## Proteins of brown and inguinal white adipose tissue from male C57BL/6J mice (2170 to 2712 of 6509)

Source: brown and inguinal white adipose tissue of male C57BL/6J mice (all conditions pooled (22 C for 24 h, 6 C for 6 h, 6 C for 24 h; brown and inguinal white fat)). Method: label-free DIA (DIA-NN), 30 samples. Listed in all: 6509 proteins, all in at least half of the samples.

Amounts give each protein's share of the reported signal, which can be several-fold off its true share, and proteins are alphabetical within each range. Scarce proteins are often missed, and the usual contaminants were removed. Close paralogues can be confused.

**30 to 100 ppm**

| Gene | Name |
| --- | --- |
| Aamdc | Mth938 domain-containing protein |
| Abcb6 | ATP-binding cassette sub-family B member 6 |
| Abcb7 | Iron-sulfur clusters transporter ABCB7, mitochondrial |
| Abhd6 | Monoacylglycerol lipase ABHD6 |
| Abi1 | Abl interactor 1 |
| Acbd3 | Golgi resident protein GCP60 |
| Acot7 | Cytosolic acyl coenzyme A thioester hydrolase |
| Actbl2 | Beta-actin-like protein 2 |
| Actn3 | Alpha-actinin-3 |
| Actr1a | Alpha-centractin |
| Acy1 | Aminoacylase-1 |
| Adi1 | Acireductone dioxygenase |
| Ado | 2-aminoethanethiol dioxygenase |
| Adpgk | ADP-dependent glucokinase |
| Adss1 | Adenylosuccinate synthetase isozyme 1 |
| Ago2 | Protein argonaute-2 |
| Agt | Angiotensinogen |
| Aimp2 | Aminoacyl tRNA synthase complex-interacting multifunctional protein 2 |
| Aldh3b1 | Aldehyde dehydrogenase family 3 member B1 |
| Ampd2 | AMP deaminase 2 |
| Ankfy1 | Rabankyrin-5 |
| Ankrd28 | Serine/threonine-protein phosphatase 6 regulatory ankyrin repeat subunit A |
| Anks1a | Ankyrin repeat and SAM domain-containing protein 1A |
| Ano10 | Anoctamin-10 |
| Anxa8 | Annexin A8 |
| Aoc1l3 | Amine oxidase |
| Aox1 | Aldehyde oxidase 1 |
| Ap3d1 | AP-3 complex subunit delta-1 |
| Apob | Apolipoprotein B-100 |
| Appl1 | DCC-interacting protein 13-alpha |
| Appl2 | DCC-interacting protein 13-beta |
| Aprt | Adenine phosphoribosyltransferase |
| Araf | Serine/threonine-protein kinase A-Raf |
| Arfgap2 | ADP-ribosylation factor GTPase-activating protein 2 |
| Arfip1 | Arfaptin-1 |
| Arhgap17 | Rho GTPase-activating protein 17 |
| Arhgap18 | Rho GTPase-activating protein 18 |
| Arhgef1 | Rho guanine nucleotide exchange factor 1 |
| Arhgef12 | Rho guanine nucleotide exchange factor 12 |
| Arhgef15 | Rho guanine nucleotide exchange factor 15 |
| Armc10 | Armadillo repeat-containing protein 10 |
| Atg7 | Ubiquitin-like modifier-activating enzyme ATG7 |
| Atp5pf | ATP synthase peripheral stalk subunit F6, mitochondrial |
| Atxn2l | Ataxin-2-like protein |
| Baz1b | Tyrosine-protein kinase BAZ1B |
| Bcs1l | Mitochondrial chaperone BCS1 |
| Bles03 | UPF0696 protein C11orf68 homolog |
| C1qc | Complement C1q subcomponent subunit C |
| Cad | Multifunctional protein CAD |
| Camk1 | Calcium/calmodulin-dependent protein kinase type 1 |
| Card19 | Caspase recruitment domain-containing protein 19 |
| Cars1 | Cysteine--tRNA ligase, cytoplasmic |
| Cast | Calpastatin |
| Ccar2 | Cell cycle and apoptosis regulator protein 2 |
| Ccdc25 | Coiled-coil domain-containing protein 25 |
| Ccdc50 | Coiled-coil domain-containing protein 50 |
| Ccdc51 | Mitochondrial potassium channel |
| Ccs | Copper chaperone for superoxide dismutase |
| Cd14 | Monocyte differentiation antigen CD14 |
| Cd209d | CD209 antigen-like protein D |
| Cd34 | Hematopoietic progenitor cell antigen CD34 |
| Cd47 | Leukocyte surface antigen CD47 |
| Cd93 | Complement component C1q receptor |
| Cdc42 | Cell division control protein 42 homolog |
| Cdc42ep4 | Cdc42 effector protein 4 |
| Cdv3 | Protein CDV3 |
| Celf1 | CUGBP Elav-like family member 1 |
| Cep112 | Centrosomal protein of 112 kDa |
| Cep55 | Centrosomal protein of 55 kDa |
| Chchd2 | Coiled-coil-helix-coiled-coil-helix domain-containing protein 2 |
| Chd4 | Chromodomain-helicase-DNA-binding protein 4 |
| Chkb | Choline/ethanolamine kinase |
| Chmp4b | Charged multivesicular body protein 4b |
| Ciapin1 | Anamorsin |
| Cidea | Lipid transferase CIDEA |
| Cisd3 | CDGSH iron-sulfur domain-containing protein 3, mitochondrial |
| Clic5 | Chloride intracellular channel protein 5 |
| Clptm1 | Putative lipid scramblase CLPTM1 |
| Clta | Clathrin light chain A |
| Cnn1 | Calponin-1 |
| Cnn3 | Calponin-3 |
| Cnp | 2',3'-cyclic-nucleotide 3'-phosphodiesterase |
| Coa3 | Cytochrome c oxidase assembly factor 3 homolog, mitochondrial |
| Commd2 | COMM domain-containing protein 2 |
| Commd7 | COMM domain-containing protein 7 |
| Cope | Coatomer subunit epsilon |
| Copg2 | Coatomer subunit gamma-2 |
| Cops3 | COP9 signalosome complex subunit 3 |
| Cops8 | COP9 signalosome complex subunit 8 |
| Copz2 | Coatomer subunit zeta-2 |
| Coro7 | Coronin-7 |
| Cox15 | Heme A synthase COX15 |
| Cpb2 | Carboxypeptidase B2 |
| Cpped1 | Serine/threonine-protein phosphatase CPPED1 |
| Cpsf6 | Cleavage and polyadenylation specificity factor subunit 6 |
| Cpt1a | Carnitine O-palmitoyltransferase 1, liver isoform |
| Crp | C-reactive protein |
| Cryab | Alpha-crystallin B chain |
| Cryzl1 | Quinone oxidoreductase-like protein 1 |
| Csde1 | Cold shock domain-containing protein E1 |
| Csnk1a1 | Casein kinase I isoform alpha |
| Cstf2 | Cleavage stimulation factor subunit 2 |
| Ctsa | Lysosomal protective protein |
| Ctsc | Dipeptidyl peptidase 1 |
| Cul2 | Cullin-2 |
| Cul3 | Cullin-3 |
| Cyb5r1 | NADH-cytochrome b5 reductase 1 |
| Cyp27a1 | Sterol 26-hydroxylase, mitochondrial |
| Cyp2d22 | Cytochrome P450 |
| Cyp4f13 | Cytochrome P450, family 4, subfamily f, polypeptide 13 |
| Cyp4v2 | Cytochrome P450 4V2 |
| Cyp51a1 | Lanosterol 14-alpha demethylase |
| Dab2 | Disabled homolog 2 |
| Dag1 | Dystroglycan 1 |
| Dazap1 | DAZ-associated protein 1 |
| Dcakd | Dephospho-CoA kinase domain-containing protein |
| Ddx3y | ATP-dependent RNA helicase DDX3Y |
| Ddx42 | ATP-dependent RNA helicase DDX42 |
| Ddx6 | Probable ATP-dependent RNA helicase DDX6 |
| Decr2 | Peroxisomal 2,4-dienoyl-CoA reductase [(3E)-enoyl-CoA-producing] |
| Dennd10 | DENN domain-containing protein 10 |
| Deptor | DEP domain-containing mTOR-interacting protein |
| Dhx30 | ATP-dependent RNA helicase DHX30 |
| Dkc1 | H/ACA ribonucleoprotein complex subunit DKC1 |
| Dmac1 | Distal membrane-arm assembly complex protein 1 |
| Dmtn | Dematin |
| Dnajb12 | DnaJ homolog subfamily B member 12 |
| Dnajb4 | DnaJ homolog subfamily B member 4 |
| Dnm1 | Dynamin-1 |
| Dpp7 | Dipeptidyl peptidase 2 |
| Drg2 | Developmentally-regulated GTP-binding protein 2 |
| Dtymk | Thymidylate kinase |
| Dync1li2 | Cytoplasmic dynein 1 light intermediate chain 2 |
| Ecm1 | Extracellular matrix protein 1 |
| Eea1 | Early endosome antigen 1 |
| Efnb1 | Ephrin-B1 |
| Ei24 | Etoposide-induced protein 2.4 |
| Eif2b1 | Translation initiation factor eIF2B subunit alpha |
| Eif2b3 | Translation initiation factor eIF2B subunit gamma |
| Eif2b5 | Translation initiation factor eIF2B subunit epsilon |
| Eif4e3 | Eukaryotic translation initiation factor 4E type 3 |
| Eln | Elastin |
| Elp1 | Elongator complex protein 1 |
| Emc4 | ER membrane protein complex subunit 4 |
| Emd | Emerin |
| Eng | Endoglin |
| Engase | Cytosolic endo-beta-N-acetylglucosaminidase |
| Esam | Endothelial cell-selective adhesion molecule |
| Exoc8 | Exocyst complex component 8 |
| F11r | Junctional adhesion molecule A |
| F12 | Coagulation factor XII |
| Faf1 | FAS-associated factor 1 |
| Fam114a2 | Protein FAM114A2 |
| Fam98a | Protein FAM98A |
| Fam98b | Protein FAM98B |
| Fbln1 | Fibulin-1 |
| Fcgrt | IgG receptor FcRn large subunit p51 |
| Fdps | Farnesyl pyrophosphate synthase |
| Fermt3 | Fermitin family homolog 3 |
| Fkbp15 | FK506-binding protein 15 |
| Flot1 | Flotillin-1 |
| Flot2 | Flotillin-2 |
| Fmnl1 | Formin-like protein 1 |
| Fmo2 | Dimethylaniline monooxygenase [N-oxide-forming] 2 |
| Fmo5 | Flavin-containing monooxygenase 5 |
| Fnta | Protein farnesyltransferase/geranylgeranyltransferase type-1 subunit alpha |
| Folr2 | Folate receptor beta |
| Fundc2 | FUN14 domain-containing protein 2 |
| Gak | Cyclin-G-associated kinase |
| Galnt2 | Polypeptide N-acetylgalactosaminyltransferase 2 |
| Gba1 | Lysosomal acid glucosylceramidase |
| Gbf1 | Golgi-specific brefeldin A-resistance guanine nucleotide exchange factor 1 |
| Gbp7 | Guanylate-binding protein 7 |
| Gcn1 | Stalled ribosome sensor GCN1 |
| Gcsh | Glycine cleavage system H protein, mitochondrial |
| Gfer | FAD-linked sulfhydryl oxidase ALR |
| Gfpt1 | Glutamine--fructose-6-phosphate aminotransferase [isomerizing] 1 |
| Gga1 | ADP-ribosylation factor-binding protein GGA1 |
| Ggt5 | Glutathione hydrolase 5 proenzyme |
| Glg1 | Golgi apparatus protein 1 |
| Glyr1 | Cytokine-like nuclear factor N-PAC |
| Gm58354 | Solute carrier family 35 member A4 |
| Gmppa | Mannose-1-phosphate guanylyltransferase regulatory subunit alpha |
| Gnao1 | Guanine nucleotide-binding protein G(o) subunit alpha |
| Gnpat | Dihydroxyacetone phosphate acyltransferase |
| Gnpda2 | Glucosamine-6-phosphate deaminase 2 |
| Gpx7 | Glutathione peroxidase 7 |
| Gpx8 | Probable glutathione peroxidase 8 |
| Grb2 | Growth factor receptor-bound protein 2 |
| Grsf1 | G-rich sequence factor 1 |
| Gsk3b | Glycogen synthase kinase-3 beta |
| Gusb | Beta-glucuronidase |
| Gvin1 | Interferon-induced very large GTPase 1 |
| H2-Ab1 | H-2 class II histocompatibility antigen, A beta chain |
| H2-Eb1 | H-2 class II histocompatibility antigen, E-S beta chain |
| Hacd3 | Very-long-chain (3R)-3-hydroxyacyl-CoA dehydratase 3 |
| Hars2 | Histidine--tRNA ligase, mitochondrial |
| Hccs | Holocytochrome c-type synthase |
| Hcfc1 | Host cell factor 1 |
| Herc2 | E3 ubiquitin-protein ligase HERC2 |
| Herc4 | Probable E3 ubiquitin-protein ligase HERC4 |
| Hmbs | Porphobilinogen deaminase |
| Hmgb3 | High mobility group protein B3 |
| Hmgn5 | High mobility group nucleosome-binding domain-containing protein 5 |
| Hnmt | Histamine N-methyltransferase |
| Hnrnpdl | Heterogeneous nuclear ribonucleoprotein D-like |
| Hnrnpul1 | Heterogeneous nuclear ribonucleoprotein U-like protein 1 |
| Hook3 | Protein Hook homolog 3 |
| Hspa4l | Heat shock 70 kDa protein 4L |
| Hspb6 | Heat shock protein beta-6 |
| Hspb8 | Heat shock protein beta-8 |
| Htatip2 | Protein HTATIP2 |
| Htatsf1 | 17S U2 SnRNP complex component HTATSF1 |
| Huwe1 | E3 ubiquitin-protein ligase HUWE1 |
| Hycc1 | Hyccin |
| Iba57 | Iron-sulfur cluster assembly factor IBA57, mitochondrial |
| Icam2 | Intercellular adhesion molecule 2 |
| Idi1 | Isopentenyl-diphosphate Delta-isomerase 1 |
| Ifi205a | Interferon-activable protein 205-A |
| Igbp1 | Immunoglobulin-binding protein 1 |
| IgG1 | Kappa light chain variable region |
| Ighv4-1 | Immunoglobulin heavy variable 4-1 |
| Igkv8-27 | Immunoglobulin kappa chain variable 8-27 |
| Inpp1 | Inositol polyphosphate 1-phosphatase |
| Inppl1 | Phosphatidylinositol 3,4,5-trisphosphate 5-phosphatase 2 |
| Irgm1 | Immunity-related GTPase family M protein 1 |
| Irgq | Immunity-related GTPase family Q protein |
| Islr | Immunoglobulin superfamily containing leucine-rich repeat protein |
| Ist1 | IST1 homolog |
| Isyna1 | Inositol-3-phosphate synthase 1 |
| Itgam | Integrin alpha-M |
| Itih5 | Inter-alpha-trypsin inhibitor heavy chain H5 |
| Itpr1 | Inositol 1,4,5-trisphosphate-gated calcium channel ITPR1 |
| Itpr2 | Inositol 1,4,5-trisphosphate-gated calcium channel ITPR2 |
| Jagn1 | Protein jagunal homolog 1 |
| Jak1 | Tyrosine-protein kinase JAK1 |
| Kank3 | KN motif and ankyrin repeat domain-containing protein 3 |
| Kdm1a | Lysine-specific histone demethylase 1A |
| Kdsr | 3-ketodihydrosphingosine reductase |
| Kpna6 | Importin subunit alpha-7 |
| Lamtor5 | Ragulator complex protein LAMTOR5 |
| Lancl2 | LanC-like protein 2 |
| Lcmt1 | Leucine carboxyl methyltransferase 1 |
| Lifr | Leukemia inhibitory factor receptor |
| Limch1 | LIM and calponin homology domains-containing protein 1 |
| Lmcd1 | LIM and cysteine-rich domains protein 1 |
| Lmf1 | Lipase maturation factor 1 |
| Lsm14a | Protein LSM14 homolog A |
| Lsm6 | U6 snRNA-associated Sm-like protein LSm6 |
| Lsm8 | U6 snRNA-associated Sm-like protein LSm8 |
| Lsp1 | Lymphocyte-specific protein 1 |
| Ltc4s | Leukotriene C4 synthase |
| Lyve1 | Lymphatic vessel endothelial hyaluronic acid receptor 1 |
| Lztfl1 | Leucine zipper transcription factor-like protein 1 |
| Maip1 | m-AAA protease-interacting protein 1, mitochondrial |
| Man2b1 | Lysosomal alpha-mannosidase |
| Man2c1 | Alpha-mannosidase 2C1 |
| Map2k6 | Dual specificity mitogen-activated protein kinase kinase 6 |
| Map3k3 | Mitogen-activated protein kinase kinase kinase 3 |
| Mbl1 | Mannose-binding protein A |
| Mboat7 | Membrane-bound acylglycerophosphatidylinositol O-acyltransferase MBOAT7 |
| Mcat | Malonyl-CoA-acyl carrier protein transacylase, mitochondrial |
| Mcpt3 | Mast cell protease 3 |
| Mcu | Calcium uniporter protein, mitochondrial |
| Mecp2 | Methyl-CpG-binding protein 2 |
| Med13l | Mediator of RNA polymerase II transcription subunit 13-like |
| Metap2 | Methionine aminopeptidase 2 |
| Mettl26 | Methyltransferase-like 26 |
| Mfap5 | Microfibrillar-associated protein 5 |
| Mfn1 | Mitofusin-1 |
| Miga2 | Mitoguardin 2 |
| Mmd | Monocyte to macrophage differentiation factor |
| Mme | Neprilysin |
| Mmgt1 | ER membrane protein complex subunit 5 |
| Mocs1 | Molybdenum cofactor biosynthesis protein 1 |
| Mon2 | Protein MON2 homolog |
| Mov10 | Putative helicase MOV-10 |
| Mprip | Myosin phosphatase Rho-interacting protein |
| Mrpl14 | Large ribosomal subunit protein uL14m |
| Mrpl23 | Large ribosomal subunit protein uL23m |
| Mrpl34 | Large ribosomal subunit protein bL34m |
| Mrpl38 | Large ribosomal subunit protein mL38 |
| Mrpl46 | Large ribosomal subunit protein mL46 |
| Mrpl57 | Large ribosomal subunit protein mL63 |
| Mrps11 | Small ribosomal subunit protein uS11m |
| Mrps16 | Small ribosomal subunit protein bS16m |
| Mrps17 | Small ribosomal subunit protein uS17m |
| Mrps18a | Large ribosomal subunit protein mL66 |
| Mrps31 | Small ribosomal subunit protein mS31 |
| Mrps7 | Small ribosomal subunit protein uS7m |
| Mtatp8 | ATP synthase F(0) complex subunit 8 |
| Mtfr1l | Mitochondrial fission regulator 1-like |
| Mtor | Serine/threonine-protein kinase mTOR |
| Mtres1 | Mitochondrial transcription rescue factor 1 |
| Mup20 | Major urinary protein 20 |
| Mup3 | Major urinary protein 3 |
| Myh14 | Myosin-14 |
| Myo1b | Unconventional myosin-Ib |
| Myo6 | Unconventional myosin-VI |
| Naa15 | N-alpha-acetyltransferase 15, NatA auxiliary subunit |
| Naa25 | N-alpha-acetyltransferase 25, NatB auxiliary subunit |
| Naa35 | N-alpha-acetyltransferase 35, NatC auxiliary subunit |
| Nabp2 | SOSS complex subunit B1 |
| Nadk2 | NAD kinase 2, mitochondrial |
| Nap1l1 | Nucleosome assembly protein 1-like 1 |
| Napg | Gamma-soluble NSF attachment protein |
| Naprt | Nicotinate phosphoribosyltransferase |
| Nat8l | N-acetylaspartate synthetase |
| Ncdn | Neurochondrin |
| Nck1 | SH2/SH3 adapter protein Nck1 |
| Ncstn | Nicastrin |
| Necap1 | Adaptin ear-binding coat-associated protein 1 |
| Necap2 | Adaptin ear-binding coat-associated protein 2 |
| Nedd4l | E3 ubiquitin-protein ligase NEDD4-like |
| Nefm | Neurofilament medium polypeptide |
| Nf2 | Merlin |
| Nherf2 | Na(+)/H(+) exchange regulatory cofactor NHE-RF2 |
| Niban1 | Protein Niban 1 |
| Nln | Neurolysin, mitochondrial |
| Nmd3 | 60S ribosomal export protein NMD3 |
| Nmnat3 | Nicotinamide/nicotinic acid mononucleotide adenylyltransferase 3 |
| Nolc1 | Nucleolar and coiled-body phosphoprotein 1 |
| Nop58 | Nucleolar protein 58 |
| Nos3 | Nitric oxide synthase 3 |
| Nqo1 | NAD(P)H dehydrogenase [quinone] 1 |
| Nqo2 | Ribosyldihydronicotinamide dehydrogenase [quinone] |
| Nrdc | Nardilysin |
| Nrp1 | Neuropilin-1 |
| Nt5c3a | Cytosolic 5'-nucleotidase 3A |
| Nucb2 | Nucleobindin-2 |
| Nudt12 | NAD-capped RNA hydrolase NUDT12 |
| Nudt16 | U8 snoRNA-decapping enzyme |
| Nudt2 | Bis(5'-nucleosyl)-tetraphosphatase [asymmetrical] |
| Nudt21 | Cleavage and polyadenylation specificity factor subunit 5 |
| Nudt8 | Mitochondrial coenzyme A diphosphatase NUDT8 |
| Numa1 | Nuclear mitotic apparatus protein 1 |
| Nup205 | Nucleoporin 205 |
| Nup37 | Nucleoporin Nup37 |
| Pacs1 | Phosphofurin acidic cluster sorting protein 1 |
| Palm | Paralemmin-1 |
| Pam16 | Mitochondrial import inner membrane translocase subunit TIM16 |
| Pank1 | Pantothenate kinase 1 |
| Papss2 | Bifunctional 3'-phosphoadenosine 5'-phosphosulfate synthase 2 |
| Parp12 | Protein mono-ADP-ribosyltransferase PARP12 |
| Parp3 | Protein mono-ADP-ribosyltransferase PARP3 |
| Pck2 | Phosphoenolpyruvate carboxykinase [GTP], mitochondrial |
| Pcna | Proliferating cell nuclear antigen |
| Pde2a | cGMP-dependent 3',5'-cyclic phosphodiesterase |
| Pdlim7 | PDZ and LIM domain protein 7 |
| Pds5b | Sister chromatid cohesion protein PDS5 homolog B |
| Pdxdc1 | Pyridoxal-dependent decarboxylase domain-containing protein 1 |
| Pecr | Peroxisomal trans-2-enoyl-CoA reductase |
| Pelp1 | Proline-, glutamic acid- and leucine-rich protein 1 |
| Pex16 | Peroxisomal membrane protein PEX16 |
| Pf4 | Platelet factor 4 |
| Pgm3 | Phosphoacetylglucosamine mutase |
| Phlda3 | Pleckstrin homology-like domain family A member 3 |
| Phyh | Phytanoyl-CoA dioxygenase, peroxisomal |
| Phyhd1 | Phytanoyl-CoA dioxygenase domain-containing protein 1 |
| Piezo2 | PIEZO2 variant 16 |
| Pigs | GPI-anchor transamidase component PIGS |
| Pik3r1 | Phosphatidylinositol 3-kinase regulatory subunit alpha |
| Pisd | Phosphatidylserine decarboxylase proenzyme, mitochondrial |
| Pklr | Pyruvate kinase PKLR |
| Pla2g15 | Lysosomal phospholipase A and acyltransferase |
| Plbd1 | Phospholipase B-like 1 |
| Plbd2 | Putative phospholipase B-like 2 |
| Plcb3 | 1-phosphatidylinositol 4,5-bisphosphate phosphodiesterase beta-3 |
| Plcb4 | 1-phosphatidylinositol 4,5-bisphosphate phosphodiesterase |
| Plcd1 | 1-phosphatidylinositol 4,5-bisphosphate phosphodiesterase delta-1 |
| Pld4 | 5'-3' exonuclease PLD4 |
| Plekhf1 | Pleckstrin homology domain-containing family F member 1 |
| Plgrkt | Plasminogen receptor (KT) |
| Pnpla8 | Calcium-independent phospholipase A2-gamma |
| Pnpo | Pyridoxine-5'-phosphate oxidase |
| Pnpt1 | Polyribonucleotide nucleotidyltransferase 1, mitochondrial |
| Polrmt | DNA-directed RNA polymerase, mitochondrial |
| Ppp1r12a | Protein phosphatase 1 regulatory subunit 12A |
| Ppp2r5d | Serine/threonine-protein phosphatase 2A 56 kDa regulatory subunit |
| Ppp6c | Serine/threonine-protein phosphatase 6 catalytic subunit |
| Prkab1 | 5'-AMP-activated protein kinase subunit beta-1 |
| Prkacb | cAMP-dependent protein kinase catalytic subunit beta |
| Prmt1 | Protein arginine N-methyltransferase 1 |
| Prrc1 | Protein PRRC1 |
| Prune1 | Exopolyphosphatase PRUNE1 |
| Ptges3 | Prostaglandin E synthase 3 |
| Ptpmt1 | Phosphatidylglycerophosphatase and protein-tyrosine phosphatase 1 |
| Pxdn | Peroxidasin homolog |
| Pxmp2 | Peroxisomal membrane protein 2 |
| Pycr2 | Pyrroline-5-carboxylate reductase 2 |
| Qrsl1 | Glutamyl-tRNA(Gln) amidotransferase subunit A, mitochondrial |
| Rab1a | Ras-related protein Rab-1A |
| Rab34 | Ras-related protein Rab-34 |
| Rab5a | Ras-related protein Rab-5A |
| Rabggtb | Geranylgeranyl transferase type-2 subunit beta |
| Rabl6 | Rab-like protein 6 |
| Rad21 | Double-strand-break repair protein rad21 homolog |
| Rad23a | UV excision repair protein RAD23 homolog A |
| Ranbp2 | E3 SUMO-protein ligase RanBP2 |
| Ranbp3 | Ran-binding protein 3 |
| Rbm3 | RNA-binding protein 3 |
| Rbm39 | RNA-binding protein 39 |
| Rbm47 | RNA-binding protein 47 |
| Rbms1 | RNA-binding motif, single-stranded-interacting protein 1 |
| Rbx1 | E3 ubiquitin-protein ligase RBX1 |
| Rcn2 | Reticulocalbin-2 |
| Rdh11 | Retinol dehydrogenase 11 |
| Rdh13 | Retinol dehydrogenase 13 |
| Rfx5 | DNA-binding protein Rfx5 |
| Rigi | Antiviral innate immune response receptor RIG-I |
| Rmnd1 | Required for meiotic nuclear division protein 1 homolog |
| Rnps1 | RNA-binding protein with serine-rich domain 1 |
| Rock2 | Rho-associated protein kinase 2 |
| Rpl29 | Large ribosomal subunit protein eL29 |
| Rps29 | Small ribosomal subunit protein uS14 |
| Saa4 | Serum amyloid A-4 protein |
| Safb | Scaffold attachment factor B1 |
| Scamp3 | Secretory carrier-associated membrane protein 3 |
| Scfd1 | Sec1 family domain-containing protein 1 |
| Scyl2 | SCY1-like protein 2 |
| Sec13 | Protein SEC13 homolog |
| Sec24b | SEC24 homolog B, COPII coat complex component |
| Selenoo | Protein adenylyltransferase SelO, mitochondrial |
| Sephs1 | Selenide, water dikinase 1 |
| Septin10 | Septin-10 |
| Serpina10 | Protein Z-dependent protease inhibitor |
| Serpina3m | Serine protease inhibitor A3M |
| Sf3a1 | Splicing factor 3A subunit 1 |
| Sf3a3 | Splicing factor 3A subunit 3 |
| Sh3gl1 | Endophilin-A2 |
| Shank3 | SH3 and multiple ankyrin repeat domains protein 3 |
| Shmt1 | Serine hydroxymethyltransferase, cytosolic |
| Shpk | Sedoheptulokinase |
| Sigmar1 | Sigma non-opioid intracellular receptor 1 |
| Skic2 | Superkiller complex protein 2 |
| Slc12a2 | Solute carrier family 12 member 2 |
| Slc12a7 | Solute carrier family 12 member 7 |
| Slc25a12 | Electrogenic aspartate/glutamate antiporter SLC25A12, mitochondrial |
| Slc25a16 | Solute carrier family 25 member 16 |
| Slc25a32 | Solute carrier family 25 member 32 |
| Slc25a44 | Solute carrier family 25 member 44 |
| Slc36a2 | Proton-coupled amino acid transporter 2 |
| Slc44a2 | Choline transporter-like protein 2 |
| Smarca5 | SWI/SNF-related matrix-associated actin-dependent regulator of chromatin subfamily A member 5 |
| Smc3 | Structural maintenance of chromosomes protein 3 |
| Smim20 | Small integral membrane protein 20 |
| Snap29 | Synaptosomal-associated protein 29 |
| Snrnp40 | U5 small nuclear ribonucleoprotein 40 kDa protein |
| Snrnp70 | U1 small nuclear ribonucleoprotein 70 kDa |
| Snrpg | Small nuclear ribonucleoprotein G |
| Snx1 | Sorting nexin-1 |
| Spg7 | Mitochondrial inner membrane m-AAA protease component paraplegin |
| Sphk2 | Sphingosine kinase 2 |
| Srp72 | Signal recognition particle subunit SRP72 |
| Srp9 | Signal recognition particle 9 kDa protein |
| Srsf10 | Serine/arginine-rich splicing factor 10 |
| Srsf11 | Serine and arginine-rich splicing factor 11 |
| Srsf4 | Serine/arginine-rich splicing factor 4 |
| Srsf6 | Serine/arginine-rich splicing factor 6 |
| Srsf9 | Serine/arginine-rich splicing factor 9 |
| Ssrp1 | FACT complex subunit SSRP1 |
| Stau1 | Double-stranded RNA-binding protein Staufen homolog 1 |
| Stmn1 | Stathmin |
| Strip1 | Striatin-interacting protein 1 |
| Strn4 | Striatin-4 |
| Sts | Steryl-sulfatase |
| Stx8 | Syntaxin-8 |
| Stxbp3 | Syntaxin-binding protein 3 |
| Sun2 | SUN domain-containing protein 2 |
| Supt16h | FACT complex subunit SPT16 |
| Supt5h | Transcription elongation factor SPT5 |
| Supv3l1 | ATP-dependent RNA helicase SUPV3L1, mitochondrial |
| Surf6 | Surfeit locus protein 6 |
| Synpo2 | Synaptopodin-2 |
| Tamm41 | Phosphatidate cytidylyltransferase, mitochondrial |
| Tars2 | Threonine--tRNA ligase, mitochondrial |
| Tfrc | Transferrin receptor protein 1 |
| Tgoln1 | Trans-Golgi network integral membrane protein 1 |
| Tha1 | L-threonine aldolase |
| Thoc1 | THO complex subunit 1 |
| Thoc2 | THO complex subunit 2 |
| Tiprl | TIP41-like protein |
| Tlcd1 | TLC domain-containing protein 1 |
| Tmed2 | Transmembrane emp24 domain-containing protein 2 |
| Tmem120b | Transmembrane protein 120B |
| Tmem126a | Transmembrane protein 126A |
| Tmem177 | Transmembrane protein 177 |
| Tmx1 | Thioredoxin-related transmembrane protein 1 |
| Tmx4 | Thioredoxin-related transmembrane protein 4 |
| Tnks1bp1 | 182 kDa tankyrase-1-binding protein |
| Tnni2 | Troponin I, fast skeletal muscle |
| Tnpo2 | Transportin-2 |
| Tom1 | Target of Myb1 membrane trafficking protein |
| Tom1l2 | TOM1-like protein 2 |
| Tomm20 | Mitochondrial import receptor subunit TOM20 homolog |
| Tomm22 | Mitochondrial import receptor subunit TOM22 homolog |
| Tor1aip2 | Torsin-1A-interacting protein 2 |
| Tor1b | Torsin-1B |
| Tpmt | Thiopurine S-methyltransferase |
| Tpp2 | Tripeptidyl-peptidase 2 |
| Tra2b | Transformer-2 protein homolog beta |
| Trappc11 | Trafficking protein particle complex subunit 11 |
| Trappc12 | Trafficking protein particle complex subunit 12 |
| Trappc13 | Trafficking protein particle complex subunit 13 |
| Trappc2l | Trafficking protein particle complex subunit 2-like protein |
| Trim25 | E3 ubiquitin/ISG15 ligase TRIM25 |
| Trmt10c | tRNA methyltransferase 10 homolog C |
| Ttll12 | Tubulin--tyrosine ligase-like protein 12 |
| Twf2 | Twinfilin-2 |
| Txn2 | Thioredoxin, mitochondrial |
| U2af1 | Splicing factor U2AF 35 kDa subunit |
| U2af2 | Splicing factor U2AF 65 kDa subunit |
| Uba3 | NEDD8-activating enzyme E1 catalytic subunit |
| Uba7 | Ubiquitin-like modifier-activating enzyme 7 |
| Ubac2 | Ubiquitin-associated domain-containing protein 2 |
| Ube2h | Ubiquitin-conjugating enzyme E2 H |
| Ube2i | SUMO-conjugating enzyme UBC9 |
| Ube4a | Ubiquitin conjugation factor E4 A |
| Ubl3 | Ubiquitin-like protein 3 |
| Unc119b | Protein unc-119 homolog B |
| Upp1 | Uridine phosphorylase 1 |
| Uqcc2 | Ubiquinol-cytochrome c reductase complex assembly factor 2 |
| Usp10 | Ubiquitin carboxyl-terminal hydrolase 10 |
| Usp19 | Ubiquitin carboxyl-terminal hydrolase 19 |
| Vbp1 | Prefoldin subunit 3 |
| Vkorc1l1 | Vitamin K epoxide reductase complex subunit 1-like protein 1 |
| Vldlr | Very low-density lipoprotein receptor |
| Vps13a | Intermembrane lipid transfer protein VPS13A |
| Vps13d | Vacuolar protein sorting 13D |
| Vps26b | Vacuolar protein sorting-associated protein 26B |
| Vps35l | VPS35 endosomal protein-sorting factor-like |
| Vps36 | Vacuolar protein-sorting-associated protein 36 |
| Vps4a | Vacuolar protein sorting-associated protein 4A |
| Vps4b | Vacuolar protein sorting-associated protein 4B |
| Vrk1 | Serine/threonine-protein kinase VRK1 |
| Vwa1 | von Willebrand factor A domain-containing protein 1 |
| Wbp2 | WW domain-binding protein 2 |
| Wdr11 | WD repeat-containing protein 11 |
| Xpnpep1 | Xaa-Pro aminopeptidase 1 |
| Yars2 | Tyrosine--tRNA ligase, mitochondrial |
| Yes1 | Tyrosine-protein kinase Yes |
| Yipf4 | Protein YIPF4 |
| Zc3h11a | Zinc finger CCCH domain-containing protein 11A |